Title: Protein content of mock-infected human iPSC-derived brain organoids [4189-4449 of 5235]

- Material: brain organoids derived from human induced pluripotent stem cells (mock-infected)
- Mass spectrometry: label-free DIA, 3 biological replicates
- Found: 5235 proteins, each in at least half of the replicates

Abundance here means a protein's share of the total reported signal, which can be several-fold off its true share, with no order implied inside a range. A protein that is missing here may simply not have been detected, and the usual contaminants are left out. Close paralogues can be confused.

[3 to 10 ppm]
AAMDC (Mth938 domain-containing protein); ABCC4 (ATP-binding cassette sub-family C member 4); ABTB3 (Ankyrin repeat- and BTB/POZ domain-containing protein 3); ACAD11 (Acyl-CoA dehydrogenase family member 11); ACBD5 (Acyl-CoA-binding domain-containing protein 5); ACY1 (Aminoacylase-1); AFF4 (AF4/FMR2 family member 4); AGTPBP1 (Cytosolic carboxypeptidase 1); AHDC1 (Transcription factor Gibbin); AIF1L (Allograft inflammatory factor 1-like); AKAP13 (A-kinase anchor protein 13); AKT3 (RAC-gamma serine/threonine-protein kinase); ALS2 (Alsin); ANTXR1 (Anthrax toxin receptor 1); APLP2 (Amyloid beta precursor like protein 2); ARIH2 (E3 ubiquitin-protein ligase ARIH2); ARL2BP (ADP-ribosylation factor-like protein 2-binding protein); ARMC6 (Armadillo repeat-containing protein 6); ASAP3 (Arf-GAP with SH3 domain, ANK repeat and PH domain-containing protein 3); ATPAF1 (ATP synthase mitochondrial F1 complex assembly factor 1); B3GALT6 (Beta-1,3-galactosyltransferase 6); BCAR1 (Breast cancer anti-estrogen resistance protein 1); BLOC1S1 (Biogenesis of lysosome-related organelles complex 1 subunit 1); BRAT1 (Integrator complex assembly factor BRAT1); BRSK1 (Serine/threonine-protein kinase BRSK1); BRSK2 (Serine/threonine-protein kinase BRSK2); BUD13 (BUD13 homolog); C2orf69 (Mitochondrial protein C2orf69); CACNB3 (Voltage-dependent L-type calcium channel subunit beta-3); CADM2 (Cell adhesion molecule 2).
CAMK2A (Calcium/calmodulin-dependent protein kinase type II subunit alpha); CAMK4 (Calcium/calmodulin-dependent protein kinase type IV); CASP7 (Caspase-7); CCDC97 (Coiled-coil domain-containing protein 97); CDC23 (Cell division cycle protein 23 homolog); CDK19 (Cyclin-dependent kinase 19); CERS6 (Ceramide synthase 6); CIZ1 (Cip1-interacting zinc finger protein); CNNM3 (Metal transporter CNNM3); CNOT10 (CCR4-NOT transcription complex subunit 10); COMMD3 (COMM domain-containing protein 3); CPT1C (Palmitoyl thioesterase CPT1C); CRNKL1 (Crooked neck-like protein 1); D2HGDH (D-2-hydroxyglutarate dehydrogenase, mitochondrial); DDX27 (Probable ATP-dependent RNA helicase DDX27); DDX47 (Probable ATP-dependent RNA helicase DDX47); DDX54 (ATP-dependent RNA helicase DDX54); DHRS13 (Dehydrogenase/reductase SDR family member 13); DNAJB4 (DnaJ homolog subfamily B member 4); DNAJC17 (DnaJ homolog subfamily C member 17); DNASE2 (Deoxyribonuclease-2-alpha); DOCK6 (Dedicator of cytokinesis protein 6); DST (Dystonin); EHBP1 (EH domain-binding protein 1); EIF1B (Eukaryotic translation initiation factor 1b); EIF2D (Eukaryotic translation initiation factor 2D); ELOA (Elongin-A); ELP5 (Elongator complex protein 5); EPHA3 (Ephrin type-A receptor 3); EPN2 (Epsin-2).
EPS15 (Epidermal growth factor receptor substrate 15); ERBB2 (Receptor tyrosine-protein kinase erbB-2); ERBIN (Erbin); EXOSC1 (Exosome complex component CSL4); FADD (FAS-associated death domain protein); FAM120B (Constitutive coactivator of peroxisome proliferator-activated receptor gamma); FAM20B (Glycosaminoglycan xylosylkinase); FAM234A (Protein FAM234A); FASTKD5 (FAST kinase domain-containing protein 5, mitochondrial); FBXL18 (F-box/LRR-repeat protein 18); FBXO42 (F-box only protein 42); FBXW11 (F-box/WD repeat-containing protein 11); FGF2 (Fibroblast growth factor 2); FKBP1B (Peptidyl-prolyl cis-trans isomerase FKBP1B); FNBP4 (Formin-binding protein 4); FOXK2 (Forkhead box protein K2); FPGT (Fucose-1-phosphate guanylyltransferase); GALNS (N-acetylgalactosamine-6-sulfatase); GALNT1 (Polypeptide N-acetylgalactosaminyltransferase 1); GCFC2 (Intron Large complex component GCFC2); GDE1 (Glycerophosphodiester phosphodiesterase 1); GGA3 (ADP-ribosylation factor-binding protein GGA3); GGT7 (Glutathione hydrolase 7); GLCE (D-glucuronyl C5-epimerase); GNB1L (Guanine nucleotide-binding protein subunit beta-like protein 1); GOLGA5 (Golgin subfamily A member 5); GOLM2 (Protein GOLM2); GPN2 (GPN-loop GTPase 2); GUSB (Beta-glucuronidase); HABP4 (Intracellular hyaluronan-binding protein 4).
HCCS (Holocytochrome c-type synthase); HEATR3 (HEAT repeat-containing protein 3); HECTD3 (E3 ubiquitin-protein ligase HECTD3); HERC4 (Probable E3 ubiquitin-protein ligase HERC4); HID1 (Protein HID1); HIF1AN (Hypoxia-inducible factor 1-alpha inhibitor); HLA-C (HLA class I histocompatibility antigen, C alpha chain); HS6ST2 (Heparan-sulfate 6-O-sulfotransferase 2); HTRA1 (Serine protease HTRA1); IBA57 (Iron-sulfur cluster assembly factor IBA57, mitochondrial); IFT56 (Intraflagellar transport protein 56); IMPACT (Protein IMPACT); INF2 (Inverted formin-2); INPP5A (Inositol polyphosphate-5-phosphatase A); INTS11 (Integrator complex subunit 11); INTS5 (Integrator complex subunit 5); ITGA5 (Integrin alpha-5); JMJD7 (Bifunctional peptidase and (3S)-lysyl hydroxylase JMJD7); KCTD1 (BTB/POZ domain-containing protein KCTD1); KIAA2013 (Uncharacterized protein KIAA2013); KIFAP3 (Kinesin-associated protein 3); KRI1 (Protein KRI1 homolog); L2HGDH (L-2-hydroxyglutarate dehydrogenase, mitochondrial); LARP4B (La-related protein 4B); LFNG (Beta-1,3-N-acetylglucosaminyltransferase lunatic fringe); LGALS7 (Galectin-7); LHX5 (LIM/homeobox protein Lhx5); LIN28A (Protein lin-28 homolog A); LMCD1 (LIM and cysteine-rich domains protein 1); LPCAT3 (Lysophospholipid acyltransferase 5).
LRRC14 (Leucine-rich repeat-containing protein 14); LUZP1 (Leucine zipper protein 1); LYAR (Cell growth-regulating nucleolar protein); MAGED1 (Melanoma-associated antigen D1); MAN2A2 (Alpha-mannosidase 2x); MAP3K7 (Mitogen-activated protein kinase kinase kinase 7); MAP4K5 (Mitogen-activated protein kinase kinase kinase kinase 5); MBLAC2 (Acyl-coenzyme A thioesterase MBLAC2); MBNL2 (Muscleblind-like protein 2); MED12 (Mediator of RNA polymerase II transcription subunit 12); MED25 (Mediator of RNA polymerase II transcription subunit 25); METTL14 (N(6)-adenosine-methyltransferase non-catalytic subunit METTL14); METTL2A (tRNA N(3)-cytidine methyltransferase METTL2A); MOB3A (MOB kinase activator 3A); MRPL3 (Large ribosomal subunit protein uL3m); MRPL55 (Large ribosomal subunit protein mL55); MRPS14 (Small ribosomal subunit protein uS14m); MRPS18A (Large ribosomal subunit protein mL66); MTHFD1L (Monofunctional C1-tetrahydrofolate synthase, mitochondrial); MTMR9 (Myotubularin-related protein 9); MYADM (Myeloid-associated differentiation marker); MZT2B (Mitotic-spindle organizing protein 2B); NAA25 (N-alpha-acetyltransferase 25, NatB auxiliary subunit); NAA35 (N-alpha-acetyltransferase 35, NatC auxiliary subunit); NDN (Necdin); NDRG1 (Protein NDRG1); NF2 (Merlin); NHLRC3 (NHL repeat-containing protein 3); NMD3 (60S ribosomal export protein NMD3); NME3 (Nucleoside diphosphate kinase 3).
NOP10 (H/ACA ribonucleoprotein complex subunit 3); NOP14 (Nucleolar protein 14); NOP9 (Nucleolar protein 9); NRP1 (Neuropilin-1); NRP2 (Neuropilin-2); NRXN2 (Neurexin-2); NUDT4 (Diphosphoinositol polyphosphate phosphohydrolase 2); PAG1 (Phosphoprotein associated with glycosphingolipid-enriched microdomains 1); PAWR (PRKC apoptosis WT1 regulator protein); PBK (Lymphokine-activated killer T-cell-originated protein kinase); PDE1C (Dual specificity calcium/calmodulin-dependent 3',5'-cyclic nucleotide phosphodiesterase 1C); PDIA5 (Protein disulfide-isomerase A5); PFKFB2 (6-phosphofructo-2-kinase/fructose-2,6-bisphosphatase 2); PFKFB4 (6-phosphofructo-2-kinase/fructose-2,6-bisphosphatase 4); PHAX (Phosphorylated adapter RNA export protein); PHC2 (Polyhomeotic-like protein 2); PIAS1 (E3 SUMO-protein ligase PIAS1); PJA2 (E3 ubiquitin-protein ligase Praja-2); PLCD1 (1-phosphatidylinositol 4,5-bisphosphate phosphodiesterase delta-1); PNMA2 (Paraneoplastic antigen Ma2); PNO1 (RNA-binding protein PNO1); PNPLA4 (Patatin-like phospholipase domain-containing protein 4); POLA1 (DNA polymerase alpha catalytic subunit); POLG (DNA polymerase subunit gamma-1); POLR3F (DNA-directed RNA polymerase III subunit RPC6); POMK (Protein O-mannose kinase); PPHLN1 (Periphilin-1); PPP3CC (Serine/threonine-protein phosphatase 2B catalytic subunit gamma isoform); PRR12 (Proline-rich protein 12); PRRC2B (Protein PRRC2B).
PTPN2 (Tyrosine-protein phosphatase non-receptor type 2); PTPRA (Receptor-type tyrosine-protein phosphatase alpha); QSOX2 (Sulfhydryl oxidase 2); RAB32 (Ras-related protein Rab-32); RABEP2 (Rab GTPase-binding effector protein 2); RABEPK (Rab9 effector protein with kelch motifs); RAPGEF1 (Rap guanine nucleotide exchange factor 1); RASA4 (Ras GTPase-activating protein 4); RBM34 (RNA-binding protein 34); RBMS1 (RNA-binding motif, single-stranded-interacting protein 1); RCOR1 (REST corepressor 1); RDH14 (Retinol dehydrogenase 14); RERE (Arginine-glutamic acid dipeptide repeats protein); RETREG2 (Reticulophagy regulator 2); RIPK1 (Receptor-interacting serine/threonine-protein kinase 1); RNF5 (E3 ubiquitin-protein ligase RNF5); RPS6KA2 (Ribosomal protein S6 kinase alpha-2); RSPRY1 (RING finger and SPRY domain-containing protein 1); RWDD4 (RWD domain-containing protein 4); SCAI (Protein SCAI); SEC61A2 (Protein transport protein Sec61 subunit alpha isoform 2); SETD1A (Histone-lysine N-methyltransferase SETD1A); SETDB1 (Histone-lysine N-methyltransferase SETDB1); SHOC2 (Leucine-rich repeat protein SHOC-2); SIRPA/SIRPB1 (Tyrosine-protein phosphatase non-receptor type substrate 1); SLC30A7 (Zinc transporter 7); SLC38A7 (Sodium-coupled neutral amino acid transporter 7); SLC39A6 (Zinc transporter ZIP6); SLC4A1AP (Kanadaptin); SLC6A8 (Sodium- and chloride-dependent creatine transporter 1).
SNX17 (Sorting nexin-17); SNX30 (Sorting nexin-30); SPG21 (Maspardin); SPPL2A (Signal peptide peptidase-like 2A); SRCIN1 (SRC kinase signaling inhibitor 1); SRPK1 (SRSF protein kinase 1); STAMBP (STAM-binding protein); STEEP1 (STING ER exit protein); STIM2 (Stromal interaction molecule 2); STX5 (Syntaxin-5); SUFU (Suppressor of fused homolog); SULT1E1 (Sulfotransferase 1E1); SUOX (Sulfite oxidase, mitochondrial); SYNRG (Synergin gamma); TACO1 (Translational activator of cytochrome c oxidase 1); TAF9B (Transcription initiation factor TFIID subunit 9B); TBL3 (Transducin beta-like protein 3); TCEAL2 (Transcription elongation factor A protein-like 2); TDP1 (Tyrosyl-DNA phosphodiesterase 1); TELO2 (Telomere length regulation protein TEL2 homolog); THOC7 (THO complex subunit 7); TIGD2 (Tigger transposable element-derived protein 2); TM9SF1 (Transmembrane 9 superfamily member 1); TMED1 (Transmembrane emp24 domain-containing protein 1); TMEM87A (Transmembrane protein 87A); TMUB1 (Transmembrane and ubiquitin-like domain-containing protein 1); TRIM46 (Tripartite motif-containing protein 46); TRMT11 (tRNA (guanine(10)-N(2))-methyltransferase TRMT11); TRUB1 (Pseudouridylate synthase TRUB1); TSEN34 (tRNA-splicing endonuclease subunit Sen34).
TSPAN18 (Tetraspanin-18); TTC19 (Tetratricopeptide repeat protein 19, mitochondrial); TTL (Tubulin--tyrosine ligase); UBP1 (Upstream-binding protein 1); UCKL1 (Uridine-cytidine kinase-like 1); UNG (Uracil-DNA glycosylase); UPF3B (Regulator of nonsense transcripts 3B); USP19 (Ubiquitin carboxyl-terminal hydrolase 19); VAMP3 (Vesicle-associated membrane protein 3); VASN (Vasorin); VPS37C (Vacuolar protein sorting-associated protein 37C); WAC (WW domain-containing adapter protein with coiled-coil); WARS2 (Tryptophan--tRNA ligase, mitochondrial); WASHC3 (WASH complex subunit 3); WDR41 (WD repeat-containing protein 41); WDR91 (WD repeat-containing protein 91); XPR1 (Solute carrier family 53 member 1); YBX3 (Y-box-binding protein 3); YPEL5 (Protein yippee-like 5); ZMYM3 (Zinc finger MYM-type protein 3); ZNF24 (Zinc finger protein 24).